# FHIP1B, FHF complex subunit HOOK-interacting protein 1B, Homo sapiens

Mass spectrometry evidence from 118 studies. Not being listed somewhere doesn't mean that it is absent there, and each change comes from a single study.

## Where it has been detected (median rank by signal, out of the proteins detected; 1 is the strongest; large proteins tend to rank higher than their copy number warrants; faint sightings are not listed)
- intestinal epithelial cell monolayers: rank 2400 of 5500 (1 study)
- mesenchymal stem cells: rank 3000 of 7500 (1 study)
- LS180 cells: rank 3800 of 11000 (1 study)
- jejunal enterocytes: rank 2900 of 6200 (1 study)
- jejunal enteroids: rank 3200 of 6700 (1 study)
- iPSC-derived cardiomyocytes: rank 3400 of 6500 (1 study)
- A549 cells (Homo sapiens with Simian adenovirus Y25 with Severe acute respiratory syndrome coronavirus 2): rank 3400 of 6400 (1 study)
- jejunal mucosa: rank 3500 of 6400 (1 study)
- blood neutrophils: rank 3100 of 5000 (1 study)
- 22Rv1 cells: rank 3800 of 7300 (1 study)
- NCI-H929 cells: rank 4100 of 8500 (1 study)
- kidney: rank 3000 of 4500 (1 study)
- SW620 cells: rank 4100 of 7900 (1 study)
- cancer cell lines: rank 3700 of 6600 (1 study)
- kidney cortex: rank 3600 of 6200 (1 study)
- urothelial cells: rank 4000 of 7500 (1 study)
- granulosa cells: rank 3500 of 5700 (1 study)
- urothelial cells (Homo sapiens with BK polyomavirus): rank 4100 of 7500 (1 study)
- SK-MEL-28 cells: rank 4900 of 11000 (1 study)
- hepatocytes: rank 3400 of 5200 (2 studies, 3300 to 3600)
- LM2 cells: rank 4100 of 7400 (1 study)
- SW1463 cells: rank 4500 of 8600 (1 study)
- dentate gyrus: rank 3400 of 4900 (1 study)
- colon goblet cells: rank 4000 of 6800 (1 study)
- testis: rank 3800 of 5700 (1 study)
- IMR-90 cells: rank 4500 of 8100 (1 study)
- PSN1 cells: rank 4700 of 8900 (1 study)
- enteroids: rank 4000 of 6300 (1 study)
- SW480 cells: rank 4500 of 7900 (1 study)
- SCaBER cells: rank 3700 of 5400 (1 study)
- heart left ventricle: rank 3700 of 5500 (1 study)
- prefrontal cortex: rank 4700 of 8500 (1 study)
- Caco-2 cells: rank 4000 of 6300 (2 studies, 3000 to 5000)
- Hs 578T cells: rank 3800 of 5500 (1 study)
- HT-1080 cells: rank 4800 of 8900 (1 study)
- 1321N1 cells: rank 5300 of 11000 (1 study)
- HCT116 cells: rank 4800 of 8700 (3 studies, 3900 to 4800)
- cancer-associated fibroblasts: rank 4200 of 6700 (2 studies, 3700 to 4700)
- head and neck squamous cell carcinoma tumor: rank 5000 of 9200 (1 study)
- HT-29 cells: rank 5000 of 9400 (2 studies, 4700 to 5400)
- MRC-5 cells: rank 4000 of 5900 (1 study)
- cultured cancer cells: rank 4800 of 8300 (1 study)
- induced neurons: rank 4500 of 7600 (3 studies, 3600 to 6300)
- RKO cells: rank 4000 of 5900 (1 study)
- MRC-5 cells (Homo sapiens with Simian adenovirus Y25 with Severe acute respiratory syndrome coronavirus 2): rank 4100 of 5900 (1 study)
- synovial fibroblasts: rank 4100 of 6000 (1 study)
- renal proximal tubular epithelial cells: rank 4600 of 7500 (1 study)
- induced hepatocytes: rank 4100 of 5900 (1 study)
- renal proximal tubular epithelial cells (Homo sapiens with BK polyomavirus): rank 4600 of 7500 (1 study)
- BT-20 cells: rank 4800 of 8100 (1 study)
- Ewing sarcoma cells: rank 4600 of 7300 (1 study)
- HEK293 cells: rank 5000 of 8800 (4 studies, 3800 to 6600)
- iPSC-derived neurons: rank 4700 of 7600 (2 studies, 4000 to 5400)
- A549 cells: rank 4600 of 7400 (4 studies, 3400 to 4700)
- SaOS-2 cells: rank 4500 of 7000 (1 study)
- SH-SY5Y cells: rank 4900 of 8200 (4 studies, 3600 to 6300)
- COR-L24 cells: rank 5100 of 8500 (1 study)
- kidney tubulointerstitium: rank 4500 of 6800 (1 study)
- MDA-MB-231 cells: rank 4800 of 7600 (2 studies, 3600 to 6000)
- THP-1 macrophages: rank 4600 of 7100 (1 study)
- colorectal tumor: rank 5500 of 10000 (1 study)
- NCI-H1568 cells: rank 4700 of 7200 (1 study)
- cultured breast cell line: rank 4700 of 6900 (1 study)
- MM.1S cells: rank 4900 of 7600 (2 studies, 4500 to 5400)
- GP2d cells: rank 4600 of 6700 (1 study)
- LS1034 cells: rank 5000 of 7900 (1 study)
- HepG2 cells: rank 5200 of 8200 (1 study)
- THP-1 macrophages (Homo sapiens with Vaccinia virus): rank 4900 of 7200 (1 study)
- articular chondrocytes: rank 4900 of 7200 (1 study)
- U-87 MG cells: rank 5100 of 7900 (2 studies, 4700 to 5500)
- HEK293T cells: rank 5500 of 9000 (4 studies, 5200 to 6100)
- white matter: rank 4800 of 6900 (1 study)
- colon organoids: rank 5000 of 7400 (1 study)
- liver: rank 4900 of 7000 (3 studies, 3900 to 5400)
- embryoid bodies: rank 5600 of 8900 (1 study)
- Caco-2 cells (Homo sapiens with Severe acute respiratory syndrome coronavirus 2): rank 5100 of 7400 (1 study)
- JJN-3 cells: rank 5400 of 8400 (1 study)
- MDA-MB-468 cells: rank 6200 of 11000 (1 study)
- endothelial colony forming cells: rank 5400 of 8300 (1 study)
- kidney tubular epithelial cells: rank 5700 of 9200 (1 study)
- prostate cancer cells: rank 5900 of 9600 (1 study)
- Calu-3 cells (Homo sapiens with Severe acute respiratory syndrome coronavirus 2): rank 5100 of 7400 (1 study)
- U2OS cells: rank 5500 of 8300 (4 studies, 4600 to 5700)
- HFFF-TERT fibroblasts (Homo sapiens with Human betaherpesvirus 5): rank 5300 of 7800 (1 study)
- Huh7 cells: rank 6100 of 10000 (2 studies, 5700 to 6500)
- LNCaP cells: rank 5800 of 8800 (1 study)
- NCI-H660 cells: rank 6000 of 9500 (1 study)
- OPM-2 cells: rank 5600 of 8100 (1 study)
- ARPE-19 cells: rank 5700 of 8300 (1 study)
- lentoid bodies: rank 5900 of 8700 (1 study)
- PC-3 cells: rank 6100 of 9000 (1 study)
- T-REx-293 cells: rank 6100 of 8900 (1 study)
- lung: rank 6700 of 9800 (2 studies, 6100 to 7400)
- Merkel cell carcinoma xenograft tumor (Homo sapiens with Mus musculus): rank 7400 of 11000 (1 study)

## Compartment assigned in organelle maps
- cytosol: HEK293 cells, SGBS preadipocytes
- nucleus: U2OS cells

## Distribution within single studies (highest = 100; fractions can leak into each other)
- TALL-104 cells 100, MOLT-16 cells 81, Jurkat cells 76, A3 cells 70, down to COG-LL-394h cells 33

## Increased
- human Calu-3 cells | SARS-CoV-2 infection (24 h) vs mock | 1.4× (n=3)
- 10-week cortical organoids differentiated from human induced pluripotent stem cells vs human induced pluripotent stem cells (UCLiOO017-A-1 line) | cortical organoids (IDMA medium) vs undifferentiated iPSCs | 2.8× (n=3)
- 10-week cortical organoids differentiated from human induced pluripotent stem cells vs human induced pluripotent stem cells (UCLiOO017-A-1 line) | cortical organoids (BrainPhys medium) vs undifferentiated iPSCs | 2.4× (n=3)
- cultured human cells | FBL knockdown vs scrambled control, 48 h | 1.3× (n=3)
- cultured human cells | FBL knockdown vs scrambled control, 96 h | 1.3× (n=3)
- human DLD-1 colorectal cancer cells | WEHI-092 (10 µM, 6 h) vs DMSO | 1.9× (n=5)
- human DLD-1 colorectal adenocarcinoma cells | WEHI-092 (6 h) vs DMSO | 1.9× (n=5)
- embryoid bodies differentiated from human HS980 embryonic stem cells vs human HS980 embryonic stem cells | embryoid body differentiation vs undifferentiated stem cells | 1.5× (n=3)
- H9 human embryonic stem cells differentiating into induced neurons by NGN2 induction | day 1 vs day 0 of neuronal differentiation | 1.3× (n=2)
- H9 human embryonic stem cells differentiating into induced neurons by NGN2 induction | day 2 vs day 0 of neuronal differentiation | 1.7× (n=2)
- H9 human embryonic stem cells differentiating into induced neurons by NGN2 induction | day 4 vs day 0 of neuronal differentiation | 2× (n=2)
- H9 human embryonic stem cells differentiating into induced neurons by NGN2 induction | day 6 vs day 0 of neuronal differentiation | 1.8× (n=2); this study has 3 more such comparisons
- human iPSC-derived cells carrying doxycycline-inducible NGN2, cultured feeder-free | day 7 of neuronal induction vs undifferentiated iPSCs | 2.7× (n=3)
- human iPSC-derived cells carrying doxycycline-inducible NGN2, cultured feeder-free | day 14 of neuronal induction vs undifferentiated iPSCs | 2.5× (n=3)
- human induced pluripotent stem cells differentiated into keratinocytes in culture | day 17 of differentiation vs day 0 | 1.7× (n=5)
- human KOLF2.1J iPSCs differentiated into neurons in culture | day 7 of neuronal differentiation vs undifferentiated iPSCs | 2.1× (n=5)
- human KOLF2.1J iPSCs differentiated into neurons in culture | day 10 of neuronal differentiation vs undifferentiated iPSCs | 2.8× (n=5)
- human KOLF2.1J iPSCs differentiated into neurons in culture | day 14 of neuronal differentiation vs undifferentiated iPSCs | 2.9× (n=5)
- human KOLF2.1J iPSCs differentiated into neurons in culture | day 21 of neuronal differentiation vs undifferentiated iPSCs | 2.4× (n=5)
- human KOLF2.1J iPSCs differentiated into neurons in culture | day 28 of neuronal differentiation vs undifferentiated iPSCs | 2.5× (n=5)
- human Ff-I01 iPSCs differentiated into hepatocyte-like cells in 2D culture | day 11 of differentiation vs day 0 iPSCs | 1.6× (n=3)
- human Ff-I01 iPSCs differentiated into hepatocyte-like cells in 2D culture | day 13 of differentiation vs day 0 iPSCs | 2.3× (n=3)
- human Ff-I01 iPSCs differentiated into hepatocyte-like cells in 2D culture | day 17 of differentiation vs day 0 iPSCs | 2.8× (n=2)
- human Ff-I01 iPSCs differentiated into hepatocyte-like cells in 2D culture | day 21 of differentiation vs day 0 iPSCs | 2.6× (n=3)
- immortalized human KM155C25 skeletal muscle satellite cells | differentiation day 4 (96 h) vs proliferating myoblasts (day -1) | 1.4× (n=3)
- human SW620 colorectal adenocarcinoma cells vs human SW480 colorectal adenocarcinoma cells | SW620 vs SW480 cells | 1.3× (n=3)

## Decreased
- purified blood neutrophil granulocytes from humans | leukocyte adhesion deficiency vs healthy | 2.3× (n=3)
- human HCT116 cells | indisulam (24 h) vs DMSO | 2.7× (n=6)
- human HEK293T cells | chronic heat stress 39 °C for 1 day vs 37 °C, wild type | 1.8× (n=3)
- human HEK293T cells | chronic heat stress 39 °C for 1 day vs 37 °C, Hsp90α knockout | 1.7× (n=3)
- human HEK293T cells | chronic heat stress 39 °C for 1 day vs 37 °C, Hsp90β knockout | 2× (n=3)
- human HEK293T cells | MG132 vs DMSO in complete medium | 2× (n=4)
- tissue-engineered human veins | reconditioning with whole blood vs decellularized | 1.5× (n=15)

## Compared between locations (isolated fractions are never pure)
- Homo sapiens | liver sinusoidal endothelial cells vs hepatocytes | 5.7× lower (n=3)

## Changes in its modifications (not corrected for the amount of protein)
- S510 phosphorylation (Q8N612): human BT-474 cells | 10% serum (10 min) vs untreated | 2.4× lower (n=4)
- S510 phosphorylation (Q8N612): human DLD-1 cells | 10% serum (10 min) vs untreated | 2× lower (n=4)
- S510 phosphorylation (Q8N612): human retinal pigment epithelial cells | USP7 inhibitor (4 h) vs untreated | 1.6× lower (n=2)
- S510 phosphorylation (Q8N612): human retinal pigment epithelial cells | okadaic acid vs untreated | 1.4× lower (n=3)
- S582 phosphorylation (Q8N612): human NCI-H358 lung cancer cells | MRTX1257 (24 h) vs DMSO | 1.3× higher (n=4)
- S859 phosphorylation (Q8N612): human cardiac myocytes (HCM) in culture | 10% serum (10 min) vs untreated | 2.2× lower (n=4)
- S859 phosphorylation (Q8N612): human hepatocellular carcinoma cells, phosphopeptide-enriched | glucagon vs vehicle | 8.8× higher (n=4)
- S859 phosphorylation (Q8N612): human HepG2 cells | 10% serum (10 min) vs untreated | 1.6× lower (n=4)
- S859 phosphorylation (Q8N612): human PANC-1 pancreatic carcinoma cells | vvDD-IL2 vaccinia virus infection vs mock | 1.8× lower (n=4)
- S859 phosphorylation (Q8N612): human RPE-1 retinal pigment epithelial cells | DYRK1A(WT)-SFB overexpression vs parental | 1.4× lower (n=4)
- S859 phosphorylation (Q8N612): human RPE-1 retinal pigment epithelial cells | kinase-dead DYRK1A(K188R)-SFB vs wild-type DYRK1A-SFB overexpression | 1.5× higher (n=4)
- S859 phosphorylation (Q8N612): human SW-480 colorectal adenocarcinoma cells | LB-100 (4 µM, 12 h) vs untreated | 2.8× higher (n=4)
- S897 phosphorylation (Q8N612): human cardiac myocytes (HCM) in culture | 10% serum (10 min) vs untreated | 7.5× lower (n=4)
- S897 phosphorylation (Q8N612): human DLD-1 cells | 10% serum (10 min) vs untreated | 2.9× lower (n=4)
- S897 phosphorylation (Q8N612): human HaCaT cells | 10% serum (10 min) vs untreated | 3.5× lower (n=4)
- S897 phosphorylation (Q8N612): human MIA PaCa-2 cells | 10% serum (10 min) vs untreated | 11× lower (n=4)
- T902 phosphorylation (Q8N612): human cardiac myocytes (HCM) in culture | 10% serum (10 min) vs untreated | 25× lower (n=4)